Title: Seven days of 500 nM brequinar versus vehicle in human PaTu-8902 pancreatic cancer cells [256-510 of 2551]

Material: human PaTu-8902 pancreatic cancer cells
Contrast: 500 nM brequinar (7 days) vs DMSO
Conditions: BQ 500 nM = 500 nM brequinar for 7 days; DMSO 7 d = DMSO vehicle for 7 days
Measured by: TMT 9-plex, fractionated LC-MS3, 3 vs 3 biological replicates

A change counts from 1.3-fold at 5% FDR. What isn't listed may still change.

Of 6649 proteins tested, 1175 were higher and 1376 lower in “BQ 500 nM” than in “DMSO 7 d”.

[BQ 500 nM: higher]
Gene	Accession	Factor	Same direction in	q
ANLN	Q9NQW6	2.2x	3/3	2e-06
FADS3	Q9Y5Q0	2.2x	3/3	2e-06
BMP4	P12644	2.2x	3/3	0.0002
TMT1B	Q6UX53	2.2x	3/3	7e-07
TOP2A	P11388	2.1x	3/3	7e-06
DHTKD1	Q96HY7	2.1x	3/3	5e-07
CKAP2L	Q8IYA6	2.1x	3/3	8e-07
TMEM175	Q9BSA9	2.1x	3/3	3e-06
GSN	P06396	2.1x	3/3	2e-05
S100P	P25815	2.1x	3/3	2e-05
EPDR1	Q9UM22	2.1x	3/3	2e-06
LIMA1	Q9UHB6	2.1x	3/3	1e-06
CLCN2	P51788	2.1x	3/3	2e-06
RBIS	Q8N0T1	2.1x	3/3	5e-07
MSRB2	Q9Y3D2	2.1x	3/3	1e-05
FRK	P42685	2.1x	3/3	4e-06
PAPSS2	O95340	2.1x	3/3	3e-05
STIM1	Q13586	2.1x	3/3	5e-07
KRT19	P08727	2.1x	3/3	3e-06
NKD2	Q969F2	2.1x	3/3	7e-06
NME3	Q13232	2.1x	3/3	1e-06
GNL3L	Q9NVN8	2.1x	3/3	1e-06
MXRA7	P84157	2.1x	3/3	8e-06
ALDH4A1	P30038	2.1x	3/3	2e-06
CHEK2	O96017	2.1x	3/3	1e-05
LMF2	Q9BU23	2.1x	3/3	2e-06
FAM83A	Q86UY5	2x	3/3	1e-06
OPTN	Q96CV9	2x	3/3	1e-06
SH3BGRL2	Q9UJC5	2x	3/3	3e-06
UST	Q9Y2C2	2x	3/3	1e-06
AGMAT	Q9BSE5	2x	3/3	5e-06
HLA-A	P04439	2x	3/3	7e-07
REEP3	Q6NUK4	2x	3/3	5e-06
DHRS7B	Q6IAN0	2x	3/3	8e-07
LACTB	P83111	2x	3/3	3e-06
SIMC1	Q8NDZ2	2x	3/3	3e-06
RNASET2	O00584	2x	3/3	8e-06
RMDN2	Q96LZ7	2x	3/3	1e-06
OTULINL	Q9NUU6	2x	3/3	1e-06
SLC39A8	Q9C0K1	2x	3/3	5e-06
MAN2B1	O00754	2x	3/3	1e-06
CLMN	Q96JQ2	2x	3/3	4e-06
MDH2	P40926	2x	3/3	6e-05
LGALS3BP	Q08380	2x	3/3	2e-06
CD74	P04233	2x	3/3	8e-07
NRP1	O14786	2x	3/3	1e-05
CYSTM1	Q9H1C7	2x	3/3	5e-06
PSMB8	P28062	2x	3/3	2e-06
EPS8	Q12929	2x	3/3	5e-06
ACOT9	Q9Y305	2x	3/3	2e-06
EVPL	Q92817	2x	3/3	2e-06
DTX3L	Q8TDB6	2x	3/3	1e-05
HLA-C	P10321	2x	3/3	6e-07
DOCK6	Q96HP0	2x	3/3	1e-06
HK1	P19367	2x	3/3	7e-07
SPTLC3	Q9NUV7	2x	3/3	4e-06
ALDH6A1	Q02252	2x	3/3	3e-06
TPP1	O14773	2x	3/3	4e-06
TMEM245	Q9H330	1.9x	3/3	3e-05
WFS1	O76024	1.9x	3/3	1e-06
EPB41L5	Q9HCM4	1.9x	3/3	5e-06
TMPRSS4	Q9NRS4	1.9x	3/3	5e-06
CNST	Q6PJW8	1.9x	3/3	5e-05
PIMREG	Q9BSJ6	1.9x	3/3	9e-06
ERAP1	Q9NZ08	1.9x	3/3	1e-06
SFXN3	Q9BWM7	1.9x	3/3	2e-06
CHCHD1	Q96BP2	1.9x	3/3	2e-05
GPRC5B	Q9NZH0	1.9x	3/3	8e-07
SLC25A19	Q9HC21	1.9x	3/3	8e-06
DDX60L	Q5H9U9	1.9x	3/3	1e-06
EXD2	Q9NVH0	1.9x	3/3	2e-06
BCO2	Q9BYV7	1.9x	3/3	1e-05
HMOX2	P30519	1.9x	3/3	2e-06
SERAC1	Q96JX3	1.9x	3/3	8e-06
SGPL1	O95470	1.9x	3/3	2e-06
CD47	Q08722	1.9x	3/3	1e-06
ACSL1	P33121	1.9x	3/3	2e-06
MRPS11	P82912	1.9x	3/3	2e-06
TMEM237	Q96Q45	1.9x	3/3	1e-05
TNFAIP3	P21580	1.9x	3/3	2e-05
HELZ2	Q9BYK8	1.9x	3/3	1e-06
BNIP3L	O60238	1.9x	3/3	2e-05
GNPTAB	Q3T906	1.9x	3/3	3e-06
TACC1	O75410	1.9x	3/3	1e-06
ZNF462	Q96JM2	1.9x	3/3	5e-06
SP140L	Q9H930	1.9x	3/3	1e-05
TP53I11	O14683	1.9x	3/3	1e-06
FDXR	P22570	1.9x	3/3	2e-06
ATP2B4	P23634	1.9x	3/3	5e-06
INCENP	Q9NQS7	1.9x	3/3	3e-06
ZBTB4	Q9P1Z0	1.9x	3/3	8e-05
CRELD1	Q96HD1	1.9x	3/3	3e-06
TMEM87A	Q8NBN3	1.9x	3/3	1e-06
PGAP4	Q9BRR3	1.9x	3/3	1e-05
CKAP2	Q8WWK9	1.9x	3/3	1e-05
ACAA1	P09110	1.8x	3/3	5e-05
PLAU	E7ET40	1.8x	3/3	3e-06
ARID3A	Q99856	1.8x	3/3	7e-06
LY75	O60449	1.8x	3/3	2e-06
C3	P01024	1.8x	3/3	1e-05
ZFTRAF1	P0DTL6	1.8x	3/3	7e-06
MYO1D	O94832	1.8x	3/3	6e-06
FYCO1	Q9BQS8	1.8x	3/3	1e-06
RRAS	P10301	1.8x	3/3	5e-06
OXCT1	P55809	1.8x	3/3	1e-05
TEX2	Q8IWB9	1.8x	3/3	7e-06
ALDH3B1	P43353	1.8x	3/3	3e-06
CTSA	P10619	1.8x	3/3	2e-06
LUZP1	Q86V48	1.8x	3/3	5e-06
MPP2	Q14168	1.8x	3/3	4e-06
ATP13A2	Q9NQ11	1.8x	3/3	2e-05
SPIRE1	Q08AE8	1.8x	3/3	2e-05
IFIT1	P09914	1.8x	3/3	1e-05
SLC25A4	P12235	1.8x	3/3	3e-05
SCD5	Q86SK9	1.8x	3/3	5e-06
SCCPDH	Q8NBX0	1.8x	3/3	8e-06
CD46	P15529	1.8x	3/3	4e-05
THAP4	Q8WY91	1.8x	3/3	6e-06
SOX30	O94993	1.8x	3/3	1e-05
HLA-E	P13747	1.8x	3/3	4e-06
STOM	P27105	1.8x	3/3	1e-05
ENPP4	Q9Y6X5	1.8x	3/3	2e-05
ACAD8	Q9UKU7	1.8x	3/3	2e-06
ATP5IF1	Q9UII2	1.8x	3/3	2e-05
PRXL2A	Q9BRX8	1.8x	3/3	2e-06
PDP1	Q9P0J1	1.8x	3/3	3e-06
C4A	P0C0L4	1.8x	3/3	5e-05

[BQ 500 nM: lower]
Gene name	Protein id	Factor	Same direction in	q
MT2A	P02795	2.1x	3/3	0.0002
TARS1	P26639	2.1x	3/3	4e-05
HBS1L	Q9Y450	2.1x	3/3	8e-06
TUBB2A	Q13885	2x	3/3	5e-05
TUBA1B	P68363	2x	3/3	3e-05
ARHGDIA	P52565	2x	3/3	3e-06
ARHGEF2	Q92974	2x	3/3	2e-05
PRKD2	Q9BZL6	2x	3/3	2e-05
UBE2C	O00762	2x	3/3	3e-05
UVSSA	Q2YD98	2x	3/3	5e-06
TGM2	P21980	2x	3/3	4e-05
NAA15	Q9BXJ9	2x	3/3	8e-05
CDK6	Q00534	2x	3/3	3e-05
METTL13	Q8N6R0	2x	3/3	1e-05
UTP25	Q68CQ4	2x	3/3	7e-07
NOP14	P78316	2x	3/3	7e-07
IMP3	Q9NV31	2x	3/3	3e-06
MTHFD2	P13995	2x	3/3	2e-06
EDF1	O60869	2x	3/3	3e-05
BCR	P11274	2x	3/3	1e-05
VRK2	Q86Y07	2x	3/3	2e-05
MSN	P26038	2x	3/3	9e-06
TAB2	Q9NYJ8	2x	3/3	1e-05
GARS1	P41250	2x	3/3	3e-06
ETF1	P62495	2x	3/3	1e-05
MALT1	Q9UDY8	2x	3/3	4e-05
DRG2	P55039	2x	3/3	4e-05
ABCF3	Q9NUQ8	2x	3/3	2e-05
MTMR2	Q13614	2x	3/3	4e-05
DIS3L2	Q8IYB7	2x	3/3	7e-06
KIF15	Q9NS87	2x	3/3	1e-05
ATXN10	Q9UBB4	2x	3/3	3e-05
PHLDB1	Q86UU1	2x	3/3	6e-06
TBCD	Q9BTW9	2x	3/3	3e-05
TANK	Q92844	2x	3/3	8e-05
NCAPH	Q15003	2x	3/3	1e-05
PIK3R2	O00459	2x	3/3	2e-05
NAP1L1	P55209	2x	3/3	4e-05
RRP36	Q96EU6	2x	3/3	1e-05
ZNRD2	O60232	2x	3/3	4e-05
ARHGAP40	Q5TG30	1.9x	3/3	1e-05
NCAPG	Q9BPX3	1.9x	3/3	2e-05
GDI2	P50395	1.9x	3/3	2e-05
CDV3	Q9UKY7	1.9x	3/3	0.0002
GSPT1	P15170	1.9x	3/3	8e-05
CAPNS1	P04632	1.9x	3/3	0.0001
PFN1	P07737	1.9x	3/3	3e-05
CSDE1	O75534	1.9x	3/3	1e-05
BCAR3	O75815	1.9x	3/3	2e-05
BCL10	O95999	1.9x	3/3	0.0001
MADD	Q8WXG6	1.9x	3/3	5e-05
DNMBP	Q6XZF7	1.9x	3/3	5e-05
MTR	Q99707	1.9x	3/3	3e-05
CLUH	O75153	1.9x	3/3	0.0001
PRKAR1B	P31321	1.9x	3/3	2e-06
HNRNPA1	P09651	1.9x	3/3	0.001
PAIP1	Q9H074	1.9x	3/3	4e-05
DDX21	Q9NR30	1.9x	3/3	2e-06
HSPBP1	Q9NZL4	1.9x	3/3	2e-05
TUBB3	Q13509	1.9x	3/3	4e-05
SLC6A6	P31641	1.9x	3/3	7e-06
DPYSL3	Q14195	1.9x	3/3	8e-05
SEC24A	O95486	1.9x	3/3	5e-05
CAPN2	P17655	1.9x	3/3	4e-05
TNRC6A	Q8NDV7	1.9x	3/3	4e-06
FAM120B	Q96EK7	1.9x	3/3	1e-05
LRP8	Q14114	1.9x	3/3	2e-05
RPL6	Q02878	1.9x	3/3	4e-06
KLC1	Q07866	1.9x	3/3	0.0001
ATG7	O95352	1.9x	3/3	5e-05
DPH6	Q7L8W6	1.9x	3/3	6e-06
UCKL1	Q9NWZ5	1.9x	3/3	3e-05
AFG2A	Q8NB90	1.9x	3/3	4e-05
NLRP2	Q9NX02	1.9x	3/3	9e-05
ANKRD52	Q8NB46	1.9x	3/3	2e-05
DPH5	Q9H2P9	1.9x	3/3	0.0004
XPNPEP3	Q9NQH7	1.9x	3/3	5e-06
COMMD2	Q86X83	1.9x	3/3	2e-05
CD2AP	Q9Y5K6	1.9x	3/3	0.0001
TUBGCP4	Q9UGJ1	1.9x	3/3	4e-05
CNBP	P62633	1.9x	3/3	5e-05
RPL38	P63173	1.9x	3/3	2e-05
SARS1	P49591	1.9x	3/3	3e-05
GMDS	O60547	1.9x	3/3	4e-05
GNB2L1	D6RF23	1.9x	3/3	5e-06
NLE1	Q9NVX2	1.9x	3/3	3e-06
RRP15	Q9Y3B9	1.9x	3/3	9e-06
LASP1	Q14847	1.9x	3/3	0.0001
ADISSP	Q9GZN8	1.9x	3/3	8e-05
SACS	Q9NZJ4	1.9x	3/3	8e-05
TNFRSF10D	Q9UBN6	1.9x	3/3	0.0001
BZW2	Q9Y6E2	1.8x	3/3	5e-05
EEF1E1	O43324	1.8x	3/3	0.0001
TBC1D15	Q8TC07	1.8x	3/3	2e-05
FOXO1	Q12778	1.8x	3/3	1e-05
MARS1	P56192	1.8x	3/3	5e-05
COMMD7	Q86VX2	1.8x	3/3	4e-05
ODF2	Q5BJF6	1.8x	3/3	2e-06
EBNA1BP2	Q99848	1.8x	3/3	7e-06
RPL10A	P62906	1.8x	3/3	1e-05
TPT1	P13693	1.8x	3/3	0.0002
RPS16	P62249	1.8x	3/3	2e-05
SHANK2	Q9UPX8	1.8x	3/3	2e-06
TRIM26	Q12899	1.8x	3/3	1e-05
CIP2A	Q8TCG1	1.8x	3/3	0.0002
FDFT1	P37268	1.8x	3/3	1e-06
GRK2	P25098	1.8x	3/3	1e-05
EEF1D	P29692	1.8x	3/3	3e-05
SRFBP1	Q8NEF9	1.8x	3/3	3e-06
CTPS1	P17812	1.8x	3/3	6e-05
CAPRIN1	Q14444	1.8x	3/3	7e-06
EIF4A1	P60842	1.8x	3/3	3e-05
OLA1	Q9NTK5	1.8x	3/3	4e-05
SNX5	Q9Y5X3	1.8x	3/3	5e-05
PFKP	Q01813	1.8x	3/3	7e-05
DPYSL2	Q16555	1.8x	3/3	6e-05
IPO4	Q8TEX9	1.8x	3/3	3e-05
BTBD1	Q9H0C5	1.8x	3/3	5e-05
ASF1B	Q9NVP2	1.8x	3/3	1e-05
GPATCH2	Q9NW75	1.8x	3/3	5e-05
PWP1	Q13610	1.8x	3/3	2e-06
MTPN	P58546	1.8x	3/3	0.0008
EIF5A	P63241	1.8x	3/3	0.0001
PKN1	Q16512	1.8x	3/3	6e-05
HSPA14	Q0VDF9	1.8x	3/3	5e-05
ME1	P48163	1.8x	3/3	5e-05
IDI1	Q13907	1.8x	3/3	2e-05
MPHOSPH10	O00566	1.8x	3/3	5e-06